Title: Caenorhabditis elegans gst-35 – Glutathione S-Transferase

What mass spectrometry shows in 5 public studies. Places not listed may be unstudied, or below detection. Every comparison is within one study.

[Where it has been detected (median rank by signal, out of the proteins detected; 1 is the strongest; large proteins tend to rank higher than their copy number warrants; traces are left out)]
- whole body — #2200 of 5100 (2 studies, 990 to 3500)
- larva — #2100 of 3300 (1 study)
- young adult — #2600 of 4900 (1 study)

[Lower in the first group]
- day 6 vs day 0, wild type, in insoluble protein aggregates from Caenorhabditis elegans: quantified only in wt D0 (n=3)
- ncl-1 RNAi vs control RNAi at adult day 6, in whole adult Caenorhabditis elegans worms fed E. coli HT115: 1.7× (n=5)